Title: Protein composition of sciatic nerve myelin fractions from young and old C57BL/6J mice (rows 1–332 of 998)

Myelin was purified from pooled mouse sciatic nerves by sucrose density-gradient ultracentrifugation, which collects the light membrane layer at the interface. The profile combines nerves from young adult (2–3 months) and aged (18 months) animals. In peripheral nerves, compact myelin is made by Schwann cells wrapping the axons. It differs from central nervous system myelin, most notably in its dependence on myelin protein P0.

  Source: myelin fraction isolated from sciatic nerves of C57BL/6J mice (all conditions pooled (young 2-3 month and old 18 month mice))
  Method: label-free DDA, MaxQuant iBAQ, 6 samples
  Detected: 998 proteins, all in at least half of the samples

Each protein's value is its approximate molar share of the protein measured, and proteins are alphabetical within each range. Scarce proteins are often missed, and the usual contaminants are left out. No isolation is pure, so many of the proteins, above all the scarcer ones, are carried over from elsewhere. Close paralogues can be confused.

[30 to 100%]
Myelin protein P0 (Mpz): usual location: cell membrane.

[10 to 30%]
Myelin basic protein (Mbp): usual location: myelin membrane and cytoplasm.

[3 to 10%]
Periaxin (Prx): usual location: cell membrane and cell junction.

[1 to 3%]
Actin, cytoplasmic 2 (Actg1): usual location: cytoplasm and cytoskeleton; CD9 antigen (Cd9): usual location: cell membrane and membrane; Histone H4 (H4c1): usual location: nucleus and chromosome.

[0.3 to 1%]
Actin, alpha cardiac muscle 1 (Actc1/Acta2/Actg2): usual location: cytoplasm and cytoskeleton; Sodium/potassium-transporting ATPase subunit alpha-1 (Atp1a1): usual location: cell membrane and basolateral cell membrane; ATP synthase F(1) complex catalytic subunit beta, mitochondrial (Atp5f1b): usual location: mitochondrion; 2',3'-cyclic-nucleotide 3'-phosphodiesterase (Cnp): usual location: membrane and melanosome; Histone H2A type 1-H (H2ac12/H2aj/H2ac15/…): usual location: nucleus and chromosome; Histone H3.3 (H3-3a/H3c2/H3c1/…): usual location: nucleus and chromosome; Histone H2B type 1-P (Hist1h2bp/H2bc12/H2bc4/…): usual location: nucleus and chromosome; Neurofilament light polypeptide (Nefl): usual location: cell projection and axon; Myelin P2 protein (Pmp2): usual location: cytoplasm; Tubulin alpha-1A chain (Tuba1a/Tuba3a): usual location: cytoplasm and cytoskeleton; Tubulin beta-4B chain (Tubb4b): usual location: cytoplasm and cytoskeleton.
Ubiquitin-ribosomal protein eL40 fusion protein (Uba52/Rps27a/Ubb/…): usual location: cytoplasm and nucleus.

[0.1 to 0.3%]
Fructose-bisphosphate aldolase A (Aldoa): usual location: cytoplasm and myofibril; Annexin A2 (Anxa2): usual location: secreted and extracellular space; ADP-ribosylation factor 1 (Arf1/Arf3/Arf2): usual location: Golgi and synapse; Sodium/potassium-transporting ATPase subunit beta-1 (Atp1b1): usual location: cell membrane and apical cell membrane; ATP synthase F(1) complex subunit alpha, mitochondrial (Atp5f1a): usual location: mitochondrion and cell membrane; Cell adhesion molecule 3 (Cadm3): usual location: cell membrane and cell junction; Cell adhesion molecule 4 (Cadm4): usual location: membrane; CD81 antigen (Cd81): usual location: cell membrane and basolateral cell membrane; Cofilin-1 (Cfl1): usual location: nucleus and cytoplasm; Alpha-crystallin B chain (Cryab): usual location: cytoplasm and cytosol; N(G),N(G)-dimethylarginine dimethylaminohydrolase 1 (Ddah1); Dual specificity protein phosphatase 15 (Dusp15): usual location: cell membrane; Elongation factor 1-alpha 1 (Eef1a1): usual location: cytoplasm and nucleus; Band 4.1-like protein 2 (Epb41l2): usual location: cytoplasm and cytoskeleton; Glyceraldehyde-3-phosphate dehydrogenase (Gapdh): usual location: cytoplasm and cytosol; Guanine nucleotide-binding protein G(i) subunit alpha-2 (Gnai2): usual location: cytoplasm and cytoskeleton; Guanine nucleotide-binding protein G(I)/G(S)/G(T) subunit beta-2 (Gnb2/Gnb4): usual location: cytoplasm and perinuclear region; Guanine nucleotide-binding protein G(I)/G(S)/G(O) subunit gamma-2 (Gng2): usual location: cell membrane; Heat shock cognate 71 kDa protein (Hspa8): usual location: cytoplasm and melanosome; Myelin-associated glycoprotein (Mag): usual location: cell membrane and membrane raft; Cytochrome c oxidase subunit 2 (Mtco2): usual location: mitochondrion; Protein NDRG1 (Ndrg1): usual location: cytoplasm and cytosol; Neurofilament heavy polypeptide (Nefh): usual location: cytoplasm and cytoskeleton; Neurofilament medium polypeptide (Nefm): usual location: cytoplasm and cytoskeleton; Plasmolipin (Pllp): usual location: membrane and cell membrane; Myelin proteolipid protein (Plp1): usual location: cell membrane and myelin membrane; Peptidyl-prolyl cis-trans isomerase A (Ppia): usual location: cytoplasm and secreted; Peripherin (Prph): usual location: cytoplasm and cytoskeleton; Ras-related C3 botulinum toxin substrate 1 (Rac1/Rac2): usual location: cell membrane and melanosome.
Ras-related protein Rap-1A (Rap1a): usual location: cell membrane and cell junction; Protein S100-A6 (S100a6): usual location: nucleus and cytoplasm; Protein S100-B (S100b): usual location: cytoplasm and nucleus; ADP/ATP translocase 1 (Slc25a4): usual location: mitochondrion and membrane; Small VCP/p97-interacting protein (Svip): usual location: membrane and smooth endoplasmic reticulum membrane; Thy-1 membrane glycoprotein (Thy1): usual location: cell membrane; Tropomyosin alpha-1 chain (Tpm1): usual location: cytoplasm and cytoskeleton; Tubulin beta-3 chain (Tubb3): usual location: cytoplasm and cytoskeleton; Tubulin beta-5 chain (Tubb5): usual location: cytoplasm and cytoskeleton; Vimentin (Vim): usual location: cytoplasm and cytoskeleton; 14-3-3 protein epsilon (Ywhae): usual location: nucleus and cytoplasm.

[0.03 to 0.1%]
Annexin A5 (Anxa5); Rho GDP-dissociation inhibitor 1 (Arhgdia): usual location: cytoplasm; Sodium/potassium-transporting ATPase subunit alpha-3 (Atp1a3): usual location: cell membrane; Sodium/potassium-transporting ATPase subunit beta-3 (Atp1b3): usual location: apical cell membrane and basolateral cell membrane; Sarcoplasmic/endoplasmic reticulum calcium ATPase 1 (Atp2a1): usual location: endoplasmic reticulum and sarcoplasmic reticulum membrane; ATP synthase F(1) complex subunit gamma, mitochondrial (Atp5f1c): usual location: mitochondrion; ATP synthase F(1) complex subunit delta, mitochondrial (Atp5f1d): usual location: mitochondrion; ATP synthase F(0) complex subunit f, mitochondrial (Atp5mf): usual location: mitochondrion; ATP synthase F(0) complex subunit g, mitochondrial (Atp5mg): usual location: mitochondrion; ATP synthase peripheral stalk subunit b, mitochondrial (Atp5pb): usual location: mitochondrion; ATP synthase peripheral stalk subunit d, mitochondrial (Atp5pd): usual location: mitochondrion; ATP synthase peripheral stalk subunit F6, mitochondrial (Atp5pf): usual location: mitochondrion; ATP synthase peripheral stalk subunit OSCP, mitochondrial (Atp5po): usual location: mitochondrion; Brain acid soluble protein 1 (Basp1): usual location: cell membrane and cell projection; Breast carcinoma-amplified sequence 1 homolog (Bcas1): usual location: cytoplasm; Calsequestrin-1 (Casq1): usual location: endoplasmic reticulum and sarcoplasmic reticulum; Caveolin-1 (Cav1): usual location: Golgi and cell membrane; Caveolae-associated protein 1 (Cavin1): usual location: membrane and caveola; CD151 antigen (Cd151): usual location: cell membrane; Leukocyte surface antigen CD47 (Cd47): usual location: cell membrane; CD99 antigen (Cd99): usual location: membrane; Cell division control protein 42 homolog (Cdc42): usual location: cell membrane and midbody; Cell cycle exit and neuronal differentiation protein 1 (Cend1): usual location: membrane.
Creatine kinase B-type (Ckb): usual location: cytoplasm and cytosol; Claudin-19 (Cldn19): usual location: cell junction and tight junction; Chymase (Cma1): usual location: secreted and cytoplasmic granule; CKLF-like MARVEL transmembrane domain-containing protein 5 (Cmtm5): usual location: membrane; CKLF-like MARVEL transmembrane domain-containing protein 6 (Cmtm6): usual location: cell membrane and early endosome membrane; Cytochrome c oxidase subunit 4 isoform 1, mitochondrial (Cox4i1): usual location: mitochondrion; Cytochrome c oxidase subunit 5A, mitochondrial (Cox5a): usual location: mitochondrion; Cytochrome c oxidase subunit 6C (Cox6c): usual location: mitochondrion; Citrate synthase, mitochondrial (Cs): usual location: mitochondrion; Cytochrome b5 (Cyb5a): usual location: endoplasmic reticulum and microsome membrane; Cytochrome b5 type B (Cyb5b): usual location: mitochondrion; NADH-cytochrome b5 reductase 3 (Cyb5r3): usual location: endoplasmic reticulum and mitochondrion; Cytochrome c, somatic (Cycs): usual location: mitochondrion; Acyl-CoA-binding protein (Dbi): usual location: endoplasmic reticulum and Golgi; Decorin (Dcn): usual location: secreted and extracellular space; Dihydropyrimidinase-related protein 2 (Dpysl2): usual location: cytoplasm and cytosol; Dystrophin-related protein 2 (Drp2): usual location: postsynaptic density and cell projection; Alpha-enolase (Eno1): usual location: cytoplasm and cell membrane; Band 4.1-like protein 3 (Epb41l3): usual location: cytoplasm and cytoskeleton; Peptidyl-prolyl cis-trans isomerase FKBP1A (Fkbp1a): usual location: cytoplasm and cytosol; Ferritin heavy chain (Fth1): usual location: cytoplasm and cytoplasmic vesicle; Gap junction gamma-3 protein (Gjc3): usual location: cell membrane and cell junction; Guanine nucleotide-binding protein G(i) subunit alpha-1 (Gnai1): usual location: nucleus and cytoplasm.
Guanine nucleotide-binding protein G(o) subunit alpha (Gnao1): usual location: cell membrane and membrane; Guanine nucleotide-binding protein G(q) subunit alpha (Gnaq): usual location: cell membrane and Golgi; Histone H1.0 (H1-0): usual location: nucleus and chromosome; Histone H1.4 (H1-4): usual location: nucleus and chromosome; Heat shock protein HSP 90-beta (Hsp90ab1): usual location: cytoplasm and melanosome; Heat shock 70 kDa protein 12A (Hspa12a): usual location: cytoplasm and nucleus; L-lactate dehydrogenase B chain (Ldhb): usual location: cytoplasm and mitochondrion; Myristoylated alanine-rich C-kinase substrate (Marcks): usual location: cell membrane and cytoplasm; Mast cell protease 3 (Mcpt3); Mast cell protease 4 (Mcpt4); Malate dehydrogenase, mitochondrial (Mdh2): usual location: mitochondrion; Myosin-9 (Myh9): usual location: cytoplasm and cytoskeleton; Myosin regulatory light chain 12B (Myl12b); Myosin light polypeptide 6 (Myl6); Unconventional myosin-Ic (Myo1c): usual location: cytoplasm and nucleus; Cytochrome c oxidase subunit NDUFA4 (Ndufa4): usual location: mitochondrion; Protein PALS2 (Pals2): usual location: membrane; Astrocytic phosphoprotein PEA-15 (Pea15): usual location: cytoplasm; Phosphatidylethanolamine-binding protein 1 (Pebp1): usual location: cytoplasm; Pyruvate kinase PKM (Pkm): usual location: cytoplasm and nucleus; Peroxiredoxin-1 (Prdx1): usual location: cytoplasm; Ras-related protein Rab-10 (Rab10): usual location: cytoplasmic vesicle membrane and Golgi; Ras-related protein Rab-6A (Rab6a): usual location: Golgi and cytoplasmic vesicle.
Ras-related protein Ral-A (Rala): usual location: cell membrane and cleavage furrow; Protein S100-A10 (S100a10); Alpha-1-antitrypsin 1-2 (Serpina1b): usual location: secreted; Solute carrier family 25 member 3 (Slc25a3): usual location: mitochondrion; Choline transporter-like protein 1 (Slc44a1): usual location: cell membrane and mitochondrion; Gamma-synuclein (Sncg): usual location: cytoplasm and perinuclear region; Superoxide dismutase [Cu-Zn] (Sod1): usual location: cytoplasm and nucleus; Spectrin alpha chain, non-erythrocytic 1 (Sptan1): usual location: cytoplasm and cytoskeleton; Spectrin beta chain, non-erythrocytic 1 (Sptbn1): usual location: cytoplasm and cytoskeleton; Syntaxin-binding protein 6 (Stxbp6): usual location: cytoplasm and membrane; Sushi domain-containing protein 2 (Susd2): usual location: cell membrane; Troponin I, fast skeletal muscle (Tnni2); Troponin T, fast skeletal muscle (Tnnt3); Triosephosphate isomerase (Tpi1): usual location: cytoplasm; Tubulin polymerization-promoting protein family member 3 (Tppp3): usual location: cytoplasm and cytoskeleton; Tubulin alpha-4A chain (Tuba4a): usual location: cytoplasm and cytoskeleton; Tubulin beta-2A chain (Tubb2a): usual location: cytoplasm and cytoskeleton; Ubiquitin carboxyl-terminal hydrolase isozyme L1 (Uchl1): usual location: cytoplasm and endoplasmic reticulum; Cytochrome b-c1 complex subunit 7 (Uqcrb): usual location: mitochondrion; Cytochrome b-c1 complex subunit 1, mitochondrial (Uqcrc1): usual location: mitochondrion; Cytochrome b-c1 complex subunit 2, mitochondrial (Uqcrc2): usual location: mitochondrion; Synaptic vesicle membrane protein VAT-1 homolog (Vat1): usual location: cytoplasm and mitochondrion; Synaptic vesicle membrane protein VAT-1 homolog-like (Vat1l).
Non-selective voltage-gated ion channel VDAC1 (Vdac1): usual location: mitochondrion and cell membrane; Non-selective voltage-gated ion channel VDAC2 (Vdac2): usual location: mitochondrion and membrane; 14-3-3 protein gamma (Ywhag): usual location: cytoplasm and cytosol; 14-3-3 protein zeta/delta (Ywhaz): usual location: cytoplasm and melanosome.

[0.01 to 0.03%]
3-ketoacyl-CoA thiolase, mitochondrial (Acaa2): usual location: mitochondrion; Long-chain specific acyl-CoA dehydrogenase, mitochondrial (Acadl): usual location: mitochondrion; Acetyl-CoA acetyltransferase, mitochondrial (Acat1): usual location: mitochondrion; Aconitate hydratase, mitochondrial (Aco2): usual location: mitochondrion; Alpha-actinin-3 (Actn3); GTP:AMP phosphotransferase AK3, mitochondrial (Ak3): usual location: mitochondrion; Aldo-keto reductase family 1 member B1 (Akr1b1): usual location: cytoplasm; Aldehyde dehydrogenase, mitochondrial (Aldh2): usual location: mitochondrion; Annexin A6 (Anxa6): usual location: cytoplasm and melanosome; Apolipoprotein A-I (Apoa1): usual location: secreted; Apolipoprotein A-II (Apoa2): usual location: secreted; Aquaporin-1 (Aqp1): usual location: cell membrane; ADP-ribosylation factor 6 (Arf6): usual location: cytoplasm and cytosol; Ecto-ADP-ribosyltransferase 3 (Art3): usual location: cell membrane; Asporin (Aspn): usual location: secreted and extracellular space; ATP synthase F(0) complex subunit e, mitochondrial (Atp5me): usual location: mitochondrion; Carbonic anhydrase 3 (Ca3): usual location: cytoplasm; Calreticulin (Calr): usual location: endoplasmic reticulum and cytoplasm; Calnexin (Canx): usual location: endoplasmic reticulum and mitochondrion; Adenylyl cyclase-associated protein 1 (Cap1): usual location: cell membrane; F-actin-capping protein subunit alpha-2 (Capza2); CDGSH iron-sulfur domain-containing protein 1 (Cisd1): usual location: mitochondrion.
Creatine kinase M-type (Ckm): usual location: cytoplasm; Clathrin heavy chain 1 (Cltc): usual location: cytoplasmic vesicle membrane and membrane; Ciliary neurotrophic factor (Cntf): usual location: cytoplasm; Collagen alpha-1(I) chain (Col1a1): usual location: secreted and extracellular space; Collagen alpha-2(I) chain (Col1a2): usual location: secreted and extracellular space; Collagen alpha-1(VI) chain (Col6a1): usual location: secreted and extracellular space; Collagen alpha-2(VI) chain (Col6a2): usual location: secreted and extracellular space; Cytochrome c oxidase subunit 5B, mitochondrial (Cox5b): usual location: mitochondrion; Cytochrome c oxidase subunit 6A1, mitochondrial (Cox6a1): usual location: mitochondrion; Cytochrome c oxidase subunit 7A2, mitochondrial (Cox7a2): usual location: mitochondrion; Mast cell carboxypeptidase A (Cpa3): usual location: cytoplasmic vesicle and secretory vesicle; Catenin alpha-3 (Ctnna3): usual location: cytoplasm and cytoskeleton; Catenin beta-1 (Ctnnb1): usual location: cytoplasm and nucleus; Cytochrome c1, heme protein, mitochondrial (Cyc1): usual location: mitochondrion; Dystroglycan 1 (Dag1): usual location: secreted and extracellular space; Putative hydrolase DDAH2 (Ddah2): usual location: cytoplasm and mitochondrion; Dihydrolipoyllysine-residue acetyltransferase component of pyruvate dehydrogenase complex, mitochondrial (Dlat): usual location: mitochondrion; Elongation factor 1-alpha 2 (Eef1a2): usual location: endoplasmic reticulum; EH domain-containing protein 2 (Ehd2): usual location: cell membrane and membrane; EH domain-containing protein 4 (Ehd4): usual location: early endosome membrane and recycling endosome membrane; Eukaryotic translation initiation factor 5A-1 (Eif5a): usual location: cytoplasm and nucleus; Gamma-enolase (Eno2): usual location: cytoplasm and cell membrane.
Ectonucleoside triphosphate diphosphohydrolase 2 (Entpd2): usual location: cell membrane; Mitochondrial fission 1 protein (Fis1): usual location: mitochondrion and peroxisome; Flotillin-1 (Flot1): usual location: cell membrane and endosome; Rab GDP dissociation inhibitor beta (Gdi2): usual location: cytoplasm and membrane; Glutamate dehydrogenase 1, mitochondrial (Glud1): usual location: mitochondrion and endoplasmic reticulum; Glia maturation factor beta (Gmfb); Guanine nucleotide-binding protein subunit alpha-11 (Gna11): usual location: cell membrane and cytoplasm; Guanine nucleotide-binding protein G(s) subunit alpha isoforms short (Gnas): usual location: cell membrane; Guanine nucleotide-binding protein G(I)/G(S)/G(O) subunit gamma-12 (Gng12): usual location: cell membrane; Guanine nucleotide-binding protein G(I)/G(S)/G(O) subunit gamma-3 (Gng3): usual location: cell membrane; Aspartate aminotransferase, mitochondrial (Got2): usual location: mitochondrion and cell membrane; Neuronal membrane glycoprotein M6-b (Gpm6b): usual location: membrane and cell membrane; Gelsolin (Gsn): usual location: cytoplasm and cytoskeleton; Glutathione S-transferase P 1 (Gstp1): usual location: cytoplasm and mitochondrion; Glycophorin-C (Gypc): usual location: cell membrane; Histone H1.5 (H1-5): usual location: nucleus and chromosome; Histone H2A.V (H2az2/H2az1): usual location: nucleus and chromosome; Trifunctional enzyme subunit alpha, mitochondrial (Hadha): usual location: mitochondrion; Trifunctional enzyme subunit beta, mitochondrial (Hadhb): usual location: mitochondrion and endoplasmic reticulum; GTPase HRas (Hras/Nras): usual location: cell membrane and Golgi; Heat shock protein HSP 90-alpha (Hsp90aa1): usual location: nucleus and cytoplasm; Endoplasmic reticulum chaperone BiP (Hspa5): usual location: endoplasmic reticulum and melanosome.
Heat shock protein beta-1 (Hspb1): usual location: cytoplasm and nucleus; 60 kDa heat shock protein, mitochondrial (Hspd1): usual location: mitochondrion; 10 kDa heat shock protein, mitochondrial (Hspe1): usual location: mitochondrion; Isocitrate dehydrogenase [NAD] subunit alpha, mitochondrial (Idh3a): usual location: mitochondrion; Intraflagellar transport protein 43 homolog (Ift43): usual location: cytoplasm and cytoskeleton; MICOS complex subunit Mic60 (Immt): usual location: mitochondrion; Integrin alpha-6 (Itga6): usual location: cell membrane; Integrin beta-4 (Itgb4): usual location: cell membrane and cell junction; Junctional adhesion molecule C (Jam3): usual location: cell membrane and cell junction; Potassium voltage-gated channel subfamily A member 1 (Kcna1): usual location: cell membrane and cell projection; Laminin subunit gamma-1 (Lamc1): usual location: secreted and extracellular space; L-lactate dehydrogenase A chain (Ldha): usual location: cytoplasm; Galectin-1 (Lgals1): usual location: secreted and extracellular space; Protein lin-7 homolog C (Lin7c): usual location: cell membrane and basolateral cell membrane; Prelamin-A/C (Lmna): usual location: nucleus and nucleoplasm; Lumican (Lum): usual location: secreted and extracellular space; Microtubule-associated protein 1B (Map1b): usual location: cytoplasm and cytoskeleton; Microtubule-associated protein 4 (Map4): usual location: cytoplasm and cytoskeleton; Mitogen-activated protein kinase 3 (Mapk3): usual location: cytoplasm and nucleus; Malate dehydrogenase, cytoplasmic (Mdh1): usual location: cytoplasm and cytosol; Macrophage migration inhibitory factor (Mif): usual location: secreted and cytoplasm; Moesin (Msn): usual location: cell membrane and cytoplasm.
Mitochondrial carrier homolog 2 (Mtch2): usual location: mitochondrion; NADH dehydrogenase [ubiquinone] 1 alpha subcomplex subunit 13 (Ndufa13): usual location: mitochondrion and nucleus; NADH dehydrogenase [ubiquinone] 1 alpha subcomplex subunit 5 (Ndufa5): usual location: mitochondrion; NADH dehydrogenase [ubiquinone] 1 alpha subcomplex subunit 7 (Ndufa7): usual location: mitochondrion; NADH dehydrogenase [ubiquinone] 1 alpha subcomplex subunit 8 (Ndufa8): usual location: mitochondrion; NADH dehydrogenase [ubiquinone] 1 alpha subcomplex subunit 9, mitochondrial (Ndufa9): usual location: mitochondrion; NADH dehydrogenase [ubiquinone] 1 beta subcomplex subunit 10 (Ndufb10): usual location: mitochondrion; NADH dehydrogenase [ubiquinone] 1 beta subcomplex subunit 3 (Ndufb3): usual location: mitochondrion; NADH dehydrogenase [ubiquinone] 1 beta subcomplex subunit 4 (Ndufb4): usual location: mitochondrion; NADH-ubiquinone oxidoreductase 75 kDa subunit, mitochondrial (Ndufs1): usual location: mitochondrion; NADH dehydrogenase [ubiquinone] iron-sulfur protein 3, mitochondrial (Ndufs3): usual location: mitochondrion; NADH dehydrogenase [ubiquinone] iron-sulfur protein 4, mitochondrial (Ndufs4): usual location: mitochondrion; NADH dehydrogenase [ubiquinone] iron-sulfur protein 6, mitochondrial (Ndufs6): usual location: mitochondrion; Nidogen-1 (Nid1): usual location: secreted and extracellular space; Nucleoside diphosphate kinase A (Nme1): usual location: cytoplasm and nucleus; Paralemmin-1 (Palm): usual location: cell membrane and cell projection; Pyruvate dehydrogenase E1 component subunit alpha, somatic form, mitochondrial (Pdha1): usual location: mitochondrion; Pyruvate dehydrogenase E1 component subunit beta, mitochondrial (Pdhb): usual location: mitochondrion; Profilin-1 (Pfn1): usual location: cytoplasm and cytoskeleton; Phosphoglycerate mutase 1 (Pgam1); Phosphoglycerate kinase 1 (Pgk1): usual location: cytoplasm and cytosol; Prohibitin 1 (Phb1): usual location: mitochondrion and nucleus.
Prohibitin-2 (Phb2): usual location: mitochondrion and cytoplasm; Plectin (Plec): usual location: cytoplasm and cytoskeleton; Proteolipid protein 2 (Plp2): usual location: membrane; Peroxiredoxin-2 (Prdx2): usual location: cytoplasm; Prolargin (Prelp): usual location: secreted and extracellular space; Major prion protein (Prnp): usual location: cell membrane and Golgi; Parvalbumin alpha (Pvalb); Ras-related protein Rab-11B (Rab11b): usual location: recycling endosome membrane and cytoplasmic vesicle; Ras-related protein Rab-1A (Rab1a): usual location: Golgi and endoplasmic reticulum; Ras-related protein Rab-2A (Rab2a/Rab2b): usual location: endoplasmic reticulum and melanosome; Ras-related protein Rab-5B (Rab5b): usual location: cell membrane and early endosome membrane; Ras-related protein Rab-5C (Rab5c): usual location: cell membrane and early endosome membrane; Ras-related protein Rab-7a (Rab7a): usual location: cytoplasmic vesicle and phagosome membrane; Ras-related protein Rap-2a (Rap2a/Rap2c): usual location: midbody and cell projection; Transforming protein RhoA (Rhoa): usual location: cell membrane and cytoplasm; Large ribosomal subunit protein P2 (Rplp2); Succinate dehydrogenase [ubiquinone] flavoprotein subunit, mitochondrial (Sdha): usual location: mitochondrion; Succinate dehydrogenase [ubiquinone] iron-sulfur subunit, mitochondrial (Sdhb): usual location: mitochondrion; Septin-11 (Septin11): usual location: cytoplasm and cytoskeleton; Septin-2 (Septin2): usual location: cytoplasm and cytoskeleton; Septin-7 (Septin7): usual location: cytoplasm and chromosome; Alpha-1-antitrypsin 1-3 (Serpina1c/Serpina1a): usual location: secreted.
Alpha-1-antitrypsin 1-5 (Serpina1e): usual location: secreted; Serine protease inhibitor A3K (Serpina3k): usual location: secreted; Serpin B6 (Serpinb6): usual location: cytoplasm; Sideroflexin-3 (Sfxn3): usual location: mitochondrion; Delta-sarcoglycan (Sgcd): usual location: cell membrane and sarcolemma; SH3 domain-binding glutamic acid-rich-like protein 3 (Sh3bgrl3): usual location: cytoplasm and cytosol; NAD-dependent protein deacetylase sirtuin-2 (Sirt2): usual location: nucleus and cytoplasm; S-phase kinase-associated protein 1 (Skp1); Tricarboxylate transport protein, mitochondrial (Slc25a1): usual location: mitochondrion; Mitochondrial 2-oxoglutarate/malate carrier protein (Slc25a11): usual location: mitochondrion; Electrogenic aspartate/glutamate antiporter SLC25A12, mitochondrial (Slc25a12): usual location: mitochondrion; ADP/ATP translocase 2 (Slc25a5): usual location: mitochondrion and membrane; Solute carrier family 2, facilitated glucose transporter member 1 (Slc2a1): usual location: cell membrane and photoreceptor inner segment; Amino acid transporter heavy chain SLC3A2 (Slc3a2): usual location: apical cell membrane and cell membrane; Choline transporter-like protein 2 (Slc44a2): usual location: cell membrane and mitochondrion; Band 3 anion transport protein (Slc4a1): usual location: cell membrane and basolateral cell membrane; Synaptosomal-associated protein 25 (Snap25): usual location: cytoplasm and perinuclear region; Stathmin (Stmn1): usual location: cytoplasm and cytoskeleton; Syntaxin-1B (Stx1b): usual location: membrane; Syntaxin-binding protein 1 (Stxbp1): usual location: cytoplasm and cytosol; Serotransferrin (Tf): usual location: secreted; Transketolase (Tkt).
Tropomyosin beta chain (Tpm2): usual location: cytoplasm and cytoskeleton; Tropomyosin alpha-3 chain (Tpm3): usual location: cytoplasm and cytoskeleton; Tetraspanin-15 (Tspan15): usual location: cell membrane and late endosome membrane; Transthyretin (Ttr): usual location: secreted; Tubulin alpha-1B chain (Tuba1b): usual location: cytoplasm and cytoskeleton; Tubulin beta-4A chain (Tubb4a): usual location: cytoplasm and cytoskeleton; Thioredoxin (Txn): usual location: nucleus and cytoplasm; Ubiquitin-conjugating enzyme E2 N (Ube2n): usual location: nucleus and cytoplasm; Ubiquitin-like protein 3 (Ubl3): usual location: cell membrane; Cytochrome b-c1 complex subunit 9 (Uqcr10): usual location: mitochondrion; Cytochrome b-c1 complex subunit 8 (Uqcrq): usual location: mitochondrion; Vesicle-associated membrane protein 3 (Vamp3): usual location: early endosome membrane and recycling endosome membrane; Transitional endoplasmic reticulum ATPase (Vcp): usual location: cytoplasm and cytosol; Non-selective voltage-gated ion channel VDAC3 (Vdac3): usual location: mitochondrion and membrane; Visinin-like protein 1 (Vsnl1); 14-3-3 protein beta/alpha (Ywhab): usual location: cytoplasm and melanosome; 14-3-3 protein eta (Ywhah): usual location: cytoplasm; 14-3-3 protein theta (Ywhaq): usual location: cytoplasm.

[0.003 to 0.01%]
ADP-ribosylation factor-like protein 8B (Arl8b): usual location: late endosome membrane and lysosome; Electron transfer flavoprotein subunit alpha, mitochondrial (Etfa): usual location: mitochondrion; Gap junction beta-1 protein (Gjb1): usual location: cell membrane and cell junction; GTPase KRas (Kras): usual location: cell membrane and endomembrane system; Unconventional myosin-Id (Myo1d): usual location: cytoplasm and perikaryon; Superoxide dismutase [Mn], mitochondrial (Sod2): usual location: mitochondrion.

Myelin protein P0, myelin basic protein and periaxin dominate the list, followed by other Schwann-cell myelin components such as CD9, P2 protein, CNPase, proteolipid protein, plasmolipin, CADM4 and NDRG1. The three neurofilament subunits, tubulins and mitochondrial ATP synthase also appear, which shows that the fraction carries along axonal and mitochondrial material and is not pure compact myelin. Hemoglobin and albumin come from blood in the dissected nerve.